# Gallus gallus UBE3A (Ubiquitin-protein ligase E3A)

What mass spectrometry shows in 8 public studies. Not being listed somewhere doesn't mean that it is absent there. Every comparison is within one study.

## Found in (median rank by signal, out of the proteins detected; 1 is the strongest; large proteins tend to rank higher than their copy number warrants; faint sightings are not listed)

- DT40 cells [#1300 of 5100 (2 studies, 1100 to 1400)]
- brain [#1900 of 6300 (1 study)]
- bursa of Fabricius (Gallus gallus with Reticuloendotheliosis virus) [#1800 of 5600 (1 study)]
- chondrogenic micromass culture [#1900 of 5900 (1 study)]
- midbrain [#2000 of 5800 (1 study)]
- liver [#2600 of 5300 (1 study)]

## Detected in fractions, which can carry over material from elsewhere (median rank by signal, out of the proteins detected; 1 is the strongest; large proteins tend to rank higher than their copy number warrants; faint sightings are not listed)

- DT40 cells, chromatin [#1300 of 5700 (1 study)]

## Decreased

- day 15 vs day 1 of chondrogenic culture, in chondrogenic micromass cultures from chicken embryonic limb bud chondroprogenitor cells: 1.9× (n=3)

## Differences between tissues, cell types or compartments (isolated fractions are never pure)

- migrasomes (collagen) vs cell body, in Gallus gallus embryo cells: 1.3× lower (n=3)
- migrasomes (trypsin) vs cell body, in Gallus gallus embryo cells: 1.5× lower (n=2)